## Utp15 – U3 small nucleolar RNA-associated protein 15 homolog in Mus musculus

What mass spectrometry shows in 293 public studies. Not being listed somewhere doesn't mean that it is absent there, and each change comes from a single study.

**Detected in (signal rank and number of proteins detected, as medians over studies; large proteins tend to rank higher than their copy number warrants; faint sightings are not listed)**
- N9 microglia; #330 of 6300 (1 study)
- NSC-34 cells; #450 of 6300 (1 study)
- lymph node T cells; #820 of 7000 (1 study)
- LLC cells; #730 of 5500 (1 study)
- MH22a cells; #880 of 6300 (1 study)
- CGR8 cells; #880 of 6000 (1 study)
- E0771 cells; #880 of 6000 (1 study)
- B16-F10 cells; #980 of 7400 (1 study)
- retinal progenitor cells; #940 of 4700 (1 study)
- naive CD8+ T cells; #950 of 4700 (2 studies, 880 to 1000)
- activated splenocytes; #1000 of 5000 (1 study)
- gastruloids; #1100 of 5000 (1 study)
- Ba/F3 cells; #1000 of 4900 (3 studies, 980 to 1300)
- CD8+ T cells; #1200 of 6500 (15 studies, middle half 940 to 1500)
- Th2 cells; #1300 of 7200 (2 studies, 650 to 2000)
- Pfa1 cells; #1000 of 4100 (1 study)
- preCFU-E bone marrow progenitors; #1000 of 4400 (1 study)
- BV-2 cells; #1200 of 6100 (4 studies, 660 to 1900)
- T cells; #1200 of 6100 (3 studies, 790 to 1300)
- embryo; #1200 of 5700 (1 study)
- cytotoxic T cells; #1300 of 6600 (5 studies, 1100 to 1500)
- head; #1200 of 5800 (1 study)
- embryonic stem cells; #1200 of 4900 (24 studies, middle half 950 to 1700)
- kidney medullary cells; #1100 of 4200 (1 study)
- T-cell blasts; #1100 of 4100 (1 study)
- IMG microglial cells; #1500 of 7700 (2 studies, 1300 to 1800)
- pluripotent stem cells; #1500 of 7000 (1 study)
- colon epithelial cells; #1400 of 6800 (3 studies, 1300 to 3400)
- primary myoblasts; #1200 of 5000 (2 studies, 1200 to 1300)
- Th17 cells; #1200 of 4600 (2 studies, 920 to 1500)
- somites; #1600 of 7500 (1 study)
- blood progenitor cells; #1700 of 8300 (1 study)
- spermatogonia; #1400 of 5900 (2 studies, 1100 to 1800)
- B16 cells; #1400 of 5600 (1 study)
- immortalized macrophages; #1300 of 4900 (1 study)
- LM3 cells; #1500 of 5800 (1 study)
- activated CD4+ T cells; #1400 of 4600 (2 studies, 1100 to 1600)
- activated B cells; #1800 of 7800 (2 studies, 1000 to 2500)
- anterior presomitic mesoderm; #1800 of 7500 (1 study)
- Neuro-2a cells; #1700 of 6900 (3 studies, 1400 to 1700)
- posterior presomitic mesoderm; #1800 of 7400 (1 study)
- embryo head; #1800 of 7400 (1 study)
- colon epithelium (Mus musculus with Citrobacter rodentium); #1700 of 6300 (1 study)
- fibroblasts; #1700 of 6400 (2 studies, 1300 to 2100)
- ML-1 cells; #1800 of 7000 (1 study)
- Hoxb8-FL cells; #1100 of 2600 (1 study)
- spermatocytes; #1900 of 7000 (1 study)
- cancer-associated fibroblasts; #1700 of 5500 (1 study)
- Hoxb8 progenitor cells; #1600 of 4800 (1 study)
- blastocyst; #1500 of 4200 (3 studies, 1100 to 2300)
- spleen B cells; #1800 of 5900 (2 studies)
- B cells; #1800 of 6000 (3 studies, 1400 to 2100)
- CLU177 cells; #1500 of 4100 (1 study)
- marginal zone B cells; #1600 of 4900 (1 study)
- splenic marginal zone B cells; #1600 of 4900 (1 study)
- MutuDC cells; #1900 of 6400 (1 study)
- CD4+ T cells; #2000 of 7100 (7 studies, 910 to 3100)
- mini-oocytes; #1900 of 6000 (1 study)
- preMegE bone marrow progenitors; #1600 of 4200 (1 study)
- hematopoietic progenitor cells; #2100 of 6600 (1 study)
- cortical astrocytes; #2100 of 6500 (1 study)
- intestinal organoids; #1900 of 5300 (2 studies, 1600 to 2100)
- lung adenocarcinoma cells; #1900 of 5500 (1 study)
- lineage-negative bone marrow cells; #1600 of 4000 (1 study)
- BMA3.1A7 cells; #1900 of 5500 (1 study)
- muscle satellite cells; #1400 of 2700 (1 study)
- hepatoma cells; #2500 of 8600 (1 study)
- Hepa 1-6 cells; #2100 of 6100 (2 studies)
- lung tumor-derived cells; #1200 of 2000 (1 study)
- J774A.1 cells; #2100 of 5900 (1 study)
- pancreatic cancer organoids; #2000 of 5100 (1 study)
- small cell lung cancer cells; #2100 of 5700 (1 study)
- neural stem cells; #1800 of 4000 (3 studies, 1300 to 2300)
- mIMCD-3 cells; #2000 of 5100 (2 studies, 1800 to 2300)
- embryonic fibroblasts; #2300 of 6400 (20 studies, middle half 1900 to 2600)
- AML cells; #2100 of 5600 (1 study)
- NIH-3T3 cells; #2100 of 5300 (6 studies, 940 to 3100)
- muscle stem cells; #2400 of 6900 (1 study)
- RAW264.7 cells; #2100 of 5100 (4 studies, 1200 to 2900)
- osteoclasts; #1700 of 3400 (1 study)
- naive CD4+ T cells; #1800 of 3800 (3 studies, 1500 to 2500)
- thymus; #2600 of 7900 (2 studies, 2100 to 3200)
- spinal cord stem cell cultures; #2100 of 4900 (1 study)
- Pfa1 embryonic fibroblasts; #1600 of 2800 (1 study)
- ovary; #2500 of 6900 (2 studies, 1500 to 3500)
- CT26 cells; #1400 of 2100 (1 study)
- natural killer cells; #2100 of 4600 (2 studies, 2000 to 2100)
- bone marrow pro/pre-B cells; #2100 of 4200 (1 study)
- spleen; #2900 of 8100 (7 studies, 2500 to 4100)
- immortalized bone marrow-derived macrophages; #2300 of 5100 (3 studies, 1900 to 2500)
- Y1 cells; #1900 of 3400 (1 study)
- pre-B cells; #1800 of 3100 (1 study)
- neuroblastoma tumor; #3000 of 8200 (2 studies, 1800 to 4300)
- mammary tumor cells; #1800 of 2700 (1 study)
- MEF cells; #2600 of 5100 (1 study)
- pancreatic cancer cells; #3100 of 7100 (1 study)
- C2C12 cells; #2900 of 6100 (2 studies, 2800 to 3000)
- AML12 cells; #2400 of 4100 (3 studies, 2100 to 2600)
- jejunum; #3200 of 7600 (2 studies, 2400 to 4100)
- hepatocytes; #3100 of 7100 (2 studies, 2600 to 3700)
- neocortex; #2700 of 5100 (1 study)
- gastric epithelial cells; #2500 of 4400 (1 study)
- iKras PDAC cells; #2700 of 5100 (1 study)
- bEnd.3 cells; #2900 of 5600 (1 study)
- splenic red pulp macrophages; #3100 of 6400 (1 study)
- GT1-7 cells; #2500 of 4200 (1 study)
- testis; #3700 of 8900 (2 studies, 3500 to 3900)
- microglia; #3200 of 6700 (4 studies, 1000 to 4200)
- cortical GFP-negative cells; #2700 of 4700 (1 study)
- liver-recruited macrophages; #2700 of 4600 (1 study)
- spinal cord macrophages; #3700 of 8400 (1 study)
- lung fibroblasts; #3400 of 7100 (1 study)
- pericytes; #2900 of 5000 (1 study)
- fetal liver HSPCs; #2600 of 3800 (1 study)
- tenocytes; #3300 of 6200 (1 study)
- pancreatic islets; #4000 of 8500 (2 studies, 3700 to 4200)
- lung tumor; #2900 of 4400 (1 study)
- cultured microglia; #3700 of 7000 (1 study)
- pancreas; #3800 of 7400 (2 studies)
- peritoneal macrophages; #3700 of 6800 (1 study)
- liver; #3900 of 7300 (14 studies, middle half 3400 to 4400)
- paw skin; #3900 of 6900 (2 studies, 3500 to 4300)
- round spermatids; #3900 of 7000 (1 study)
- kidney glomerulus; #4500 of 8800 (1 study)
- small intestine; #3700 of 6000 (2 studies, 2700 to 4700)
- cortical neurons (Mus musculus with West Nile virus); #3400 of 4800 (1 study)
- intestinal epithelial cells; #4100 of 7300 (1 study)
- calvarial osteoblasts; #3400 of 4800 (1 study)
- colon; #4600 of 8800 (3 studies, 3200 to 5100)
- γδT17 cells; #3900 of 6100 (1 study)
- preosteoclasts; #3800 of 5600 (1 study)
- cortical neurons; #3900 of 6000 (3 studies, 3700 to 4300)
- glomeruli; #5000 of 9700 (1 study)
- macrophages; #3800 of 5500 (2 studies, 3700 to 3800)
- bone marrow-derived macrophages; #4100 of 6300 (5 studies, 2400 to 4100)
- podocytes; #4400 of 7400 (1 study)
- kidney; #4600 of 7500 (4 studies, 2800 to 5200)
- liver sinusoidal endothelial cells; #4300 of 6500 (1 study)
- primary neurons; #5200 of 9200 (1 study)
- forearm bone; #4400 of 6400 (1 study)
- cardiac outflow tract; #4300 of 6200 (1 study)
- lung; #5100 of 8400 (5 studies, 2800 to 6800)
- astrocytes; #4700 of 6800 (2 studies, 4400 to 5000)
- intestine; #5100 of 8000 (1 study)
- brain; #5600 of 9400 (3 studies, 5400 to 6800)
- large intestine; #5000 of 7300 (1 study)
- hippocampus; #5500 of 8400 (1 study)
- MIN6 cells; #5500 of 8300 (1 study)

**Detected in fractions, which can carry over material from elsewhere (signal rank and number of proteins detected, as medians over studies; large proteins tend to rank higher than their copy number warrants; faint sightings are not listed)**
- embryonic stem cells, mitotic chromosomes; #180 of 3100 (1 study)
- pluripotent stem cells, chromatin; #270 of 5600 (1 study)
- embryonic stem cells, chromatin; #360 of 3400 (6 studies, 330 to 510)
- embryonic stem cells, nucleus; #490 of 4900 (2 studies, 270 to 710)
- leptotene/zygotene spermatocytes, chromatin; #330 of 1700 (1 study)
- early differentiated embryonic stem cells, chromatin; #610 of 4200 (1 study)
- epiblast stem cells, chromatin; #660 of 4000 (1 study)
- C2C12 cells, nucleus; #1200 of 5800 (1 study)
- stem cells, chromatin; #1100 of 4600 (1 study)
- embryonic stem cells, nuclear extract; #1000 of 3800 (1 study)
- mesothelial cells, membranes; #1400 of 6000 (1 study)

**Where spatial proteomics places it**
- nucleus; liver, RAW264.7 cells
- nucleus, non-chromatin; E14TG2a cells

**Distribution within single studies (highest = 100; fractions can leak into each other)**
- blastocyst 100, morula 43, 8-cell embryo 37, MII oocytes 18, down to late 2-cell embryo 8
- BV-2 cells 100, microglia 32, cultured microglia 22
- liver 100, kidney 72, brain 48
- paw skin 100, dorsal root ganglion 36, dorsal spinal cord 13
- fractions of 4T1 cells: small extracellular vesicles 100, 2800 g pellet 71, large extracellular vesicles 61, blebbisomes 38

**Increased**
- 8-cell embryo vs 4-cell embryo — mouse oocytes and preimplantation embryos — 2.7-fold (n=3)
- LPS + IL-4 stimulation vs naive — primary B cells from mouse lymph nodes, activated in culture — 2.7-fold (n=3)
- activated vs naive — primary B cells from mouse lymph nodes — 2.2-fold (n=3)
- LPS and IL-4 (24 h) vs naive — CD19+ B cells sorted from lymph nodes of adult C57BL/6 mice — 2.5-fold (n=3)
- TLR9 ligand added vs none, in wild-type B cells stimulated with anti-IgM and anti-CD40 — splenic CD23+ B cells from mice, purified and stimulated in vitro — 1.3-fold (n=4)
- anti-CD40 (40 h) vs naive — B cells purified from lymph nodes of adult C57BL/6 mice — 1.6-fold (n=3)
- anti-CD40 + IL-4 (40 h) vs naive — B cells purified from lymph nodes of adult C57BL/6 mice — 1.8-fold (n=3)
- anti-IgM (40 h) vs naive — B cells purified from lymph nodes of adult C57BL/6 mice — 2.4-fold (n=3)
- anti-IgM + anti-CD40 (40 h) vs naive — B cells purified from lymph nodes of adult C57BL/6 mice — 2.8-fold (n=3); this study has 2 more such comparisons
- blastocyst vs full-grown oocyte — blastocysts from C57BL/6J female x PWK/PhJ male mice, cultured in vitro from 8-cell embryos vs full-grown oocytes of C57BL/6J female mice — quantified only in Blastocyst (n=2)
- leukemia with heterozygous mutant IL7R vs control pro/pre-B cells — sorted CD45-intermediate B220-intermediate IgM-negative pro- and pre-B cell precursors from bone marrow of mice — 1.8-fold (n=3)
- leukemia with homozygous mutant IL7R vs control pro/pre-B cells — sorted CD45-intermediate B220-intermediate IgM-negative pro- and pre-B cell precursors from bone marrow of mice — 2-fold (n=3)
- CD3/CD28 activation for 24 h vs non-stimulated, empty vector — primary CD4+ T cells from mice transduced with an empty vector — 1.5-fold (n=4)
- CD3/CD28 activation for 48 h vs non-stimulated, empty vector — primary CD4+ T cells from mice transduced with an empty vector — 1.6-fold (n=4)
- CD3/CD28 stimulation for 48 h vs not stimulated, Foxk1 knockout — CD8+ T cells from wild-type mice — 1.7-fold (n=4)
- wild-type C. rodentium-attached cells (6 dpi) vs uninfected — EpCAM+ colonic epithelial cells sorted from distal colon of C57BL/6 mice — 1.5-fold (n=3)
- CRM12 C. rodentium-attached cells (6 dpi) vs uninfected — EpCAM+ colonic epithelial cells sorted from distal colon of C57BL/6 mice — 1.9-fold (n=3)
- CYLD-deficient vs wild-type, day 4 of reprogramming — mouse embryonic fibroblasts and early iPSC colonies during reprogramming with Yamanaka factors — 2-fold (n=3)
- day 3 vs day 0 of reprogramming, wild-type — mouse embryonic fibroblasts and early iPSC colonies during reprogramming with Yamanaka factors — 1.6-fold (n=3)
- day 3 vs day 0 of reprogramming, CYLD-deficient — mouse embryonic fibroblasts and early iPSC colonies during reprogramming with Yamanaka factors — 1.7-fold (n=3)
- wild-type Citrobacter rodentium infection vs uninfected — intestinal epithelial cells isolated from the colon of mice — 1.7-fold (n=2)
- sepsis-associated acute kidney injury vs sepsis without kidney injury, both 24 h after LPS — kidney of adult male C57BL/6 mice — 3.6-fold (n=6)
- late 2-cell embryo vs late 1-cell embryo — mouse oocytes and preimplantation embryos — quantified only in late 2-cell (n=3)
- liver-specific Lonp1 knockout vs wild type — liver of mice — 1.8-fold (n=3)
- Adh5 knockout vs wild type, both bleomycin-treated — lung of adult C57BL/6J mice — 1.8-fold (n=3)
- low arginine vs normal arginine medium, both with DMSO — mouse MBEC4 brain microvascular endothelial cells — 1.6-fold (n=3)
- low arginine vs normal arginine medium, both with GCN2iB — mouse MBEC4 brain microvascular endothelial cells — 1.6-fold (n=3)
- osmotic stress (sucrose 450 mosm/L, 24 h) vs control medium, both Bpgm knockdown — mouse embryonic fibroblast (MEF) cells — 1.6-fold (n=5)
- CpG vs mock — MutuDC dendritic cell line from mouse — 1.6-fold (n=3)
- 24 h activation with anti-CD3/CD28 vs resting, young mice — naive CD4+ T cells purified from spleens of mice — 2.3-fold (n=3)
- siRNA knockdown vs negative control siRNA — cultured NG2-positive pericytes from mouse skin — 1.6-fold (n=3)
- Pkp2 conditional knockout vs control — right ventricle of mice — 1.5-fold (n=5)

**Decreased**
- Myc knockout vs control — splenic follicular B cells from mice, sorted and activated in culture with anti-IgM and IL-4 for 24 h — 1.9-fold (n=3)
- C. rodentium-attached vs non-attached cells, wild-type infection at 6 dpi — EpCAM+ colonic epithelial cells sorted from distal colon of C57BL/6 mice — 2-fold (n=3)
- C. rodentium-attached vs non-attached cells, CRM12 infection at 6 dpi — EpCAM+ colonic epithelial cells sorted from distal colon of C57BL/6 mice — 1.5-fold (n=3)
- 2i + LIF medium vs serum + LIF medium — chromatin purified by SPACE from 46C mouse embryonic stem cells — 1.7-fold (n=2)
- day 4 neutrophils vs day 0 progenitors, control cells — neutrophils differentiated from mouse Hoxb8 cells for 4 days vs mouse Hoxb8 cell-derived progenitors, before differentiation — 8.2-fold (n=3)
- high-fat diet-induced obesity vs chow-fed control — inguinal white adipose tissue of adult male C57BL/6J mice — quantified only in chow control (n=5)
- differentiated enterocyte-like state (Wnt inhibition with IWP-2) vs crypt-like state (Wnt stimulation with CHIR99021) — mini-gut organoids grown from mouse Lgr5+ intestinal stem cells in Matrigel — 2.8-fold (n=3)
- differentiated (Wnt inhibition, IWP-2) vs crypt-like (Wnt stimulation, CHIR99021) — mini-gut organoids grown in Matrigel from mouse Lgr5+ intestinal stem cells — 2.8-fold (n=3)
- Mycobacterium tuberculosis infection (MOI 5, 24 h) vs uninfected — J774.2 mouse macrophage cells — 1.8-fold (n=3)
- 4 weeks vs 1 week of age — kidney of C57BL/6J mice — 1.9-fold (n=10)
- IL-4 vs untreated — cultured primary mouse mast cells — 1.7-fold (n=4)
- IgE and IL-4 vs untreated — cultured primary mouse mast cells — 1.7-fold (n=4)
- tirapazamine-resistant subline (kept in 5 µM tirapazamine) vs parental line — mouse MH22a hepatoma cells — 1.5-fold (n=3)
- E15.5 vs E14 — neocortex lysate of CD-1 mice — 1.6-fold (n=3)
- postnatal day 5 vs day 2 — oocytes isolated from mouse ovaries — 2.9-fold (n=6)
- ERK inhibitor (24 h) vs DMSO — primary myoblasts isolated from mouse gastrocnemius muscle and expanded in culture — 2.5-fold (n=3)
- IFN-γ activation vs resting — phagosomes isolated from RAW264.7 mouse macrophages — 1.6-fold (n=3)
- cold (5 °C) vs thermoneutral (30 °C), 3 weeks — subcutaneous white adipose tissue of male C57BL/6J mice — 1.5-fold (n=5)

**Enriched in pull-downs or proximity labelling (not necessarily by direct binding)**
- flow-sorted mitotic chromosomes vs mitotic lysate pellet — mitotic lysate pellet of metaphase-arrested mouse E14Tg2a embryonic stem cells — 5.1-fold (n=3)
- EU-labelled vs no-EU control, 0 h of NANOG degradation — EU-RNA click-chemistry pull-downs from mouse embryonic stem cells — quantified only in EU 0 h (n=3)
- EU-labelled vs no-EU control, 6 h of NANOG degradation — EU-RNA click-chemistry pull-downs from mouse embryonic stem cells — quantified only in EU 6 h (n=3)
- UV-crosslinked vs non-crosslinked oligo-dT pull-down, hypoxia — oligo-dT pull-downs of mRNA-bound proteins from mouse mIMCD-3 cells — quantified only in hypoxia crosslinked (n=3)
- Biotin-pd7SK pull-down vs scrambled Biotin-scr control — streptavidin pull-downs with biotinylated RNA oligonucleotides from lysate of mouse NSC-34 cells — 2.4-fold (n=3)

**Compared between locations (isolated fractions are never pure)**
- brain capillary fraction vs whole brain lysate — Mus musculus — 2.8-fold higher (n=4)
- villi vs crypts, both pair-fed — Mus musculus — 1.8-fold lower (n=7)
- kidney vs brain — Mus musculus — 1.5-fold higher (n=2)
- liver vs brain — Mus musculus — 2.1-fold higher (n=2)
- nucleus vs whole cell input — mouse neural stem cells — 1.5-fold higher (n=4)
- preCFU-E vs preMegE, both wild type — Mus musculus — 1.9-fold higher (n=3)
- TIS vs parental cell lysate — Mus musculus T-cell blasts — quantified only in CD4 T cells (n=3)
- exosomes vs parental cell lysate — Mus musculus T-cell blasts — 120-fold lower (n=3)
- TIS vs parental cell lysate — Mus musculus T-cell blasts — 9.9-fold lower (n=3)
- exosomes vs parental cell lysate — Mus musculus T-cell blasts — 1.7-fold lower (n=3)

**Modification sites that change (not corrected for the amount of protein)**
- S517 phosphorylation (Q8C7V3): JAK2 V617F vs wild-type JAK2, both untreated — mouse Ba/F3 pro-B cells expressing JAK2 — 1.8-fold lower (n=4)
- S517 phosphorylation (Q8C7V3): pilocarpine-induced status epilepticus vs mock treatment, both 4 h after, diazepam given to both — hippocampus of adult male C57BL/6N mice — 1.3-fold higher (n=4)
- S517 phosphorylation (Q8C7V3): pilocarpine-induced status epilepticus vs mock treatment, both 24 h after, diazepam given to both — hippocampus of adult male C57BL/6N mice — 1.6-fold higher (n=4)
- S517 phosphorylation (Q8C7V3): day 3 vs day 1 after plating, Erk1 R84H — mouse NIH3T3 cell clones stably expressing human Erk1 — 1.8-fold higher (n=3)
- S522 phosphorylation (Q8C7V3): 450 mOsm/l medium vs 350 mOsm/l control, both at 37 °C — quiescent primary lung fibroblasts from mice, grown to confluence in culture — 1.9-fold lower (n=2)
- S522 phosphorylation (Q8C7V3): 32 °C vs 37 °C, both in 350 mOsm/l medium — quiescent primary lung fibroblasts from mice, grown to confluence in culture — 2.5-fold lower (n=2)